**Solanum lycopersicum LOC101253133 (Plectin/S10 N-terminal domain-containing protein)**

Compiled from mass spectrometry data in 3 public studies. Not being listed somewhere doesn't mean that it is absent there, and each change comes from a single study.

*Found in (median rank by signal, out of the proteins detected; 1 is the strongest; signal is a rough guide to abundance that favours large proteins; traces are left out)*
- leaf | #340 of 2100 (1 study)
- stamen | #570 of 2100 (1 study)

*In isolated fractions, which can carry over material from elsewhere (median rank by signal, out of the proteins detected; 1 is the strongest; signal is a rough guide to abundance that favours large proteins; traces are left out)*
- phloem exudate | #380 of 1900 (1 study)